RBL – Protein REBELOTE in Arabidopsis thaliana

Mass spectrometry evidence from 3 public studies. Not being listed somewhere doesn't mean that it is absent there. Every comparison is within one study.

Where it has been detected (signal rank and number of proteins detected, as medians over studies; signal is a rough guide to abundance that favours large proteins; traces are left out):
• seedling: #3000 of 6100 (1 study)

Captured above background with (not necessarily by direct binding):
• SPL-GFP anti-GFP pull-down vs input [anti-GFP pull-downs from nuclear extracts of induced inflorescences of Arabidopsis thaliana pSPL:SPL-GFP pAP1:AP1-GR ap1 cal plants at 9 days after induction vs nuclear extracts of induced inflorescences of Arabidopsis thaliana pSPL:SPL-GFP pAP1:AP1-GR ap1 cal plants at 9 days after induction]: 5-fold (n=4)
• TurboID-ROP6 pull-down vs TurboID-YFP alone, both IAA-treated [streptavidin pull-downs from 7-day-old Arabidopsis thaliana seedlings expressing TurboID-Venus-ROP6 vs streptavidin pull-downs from 7-day-old Arabidopsis thaliana seedlings expressing TurboID-YFP]: 3.3-fold (n=3)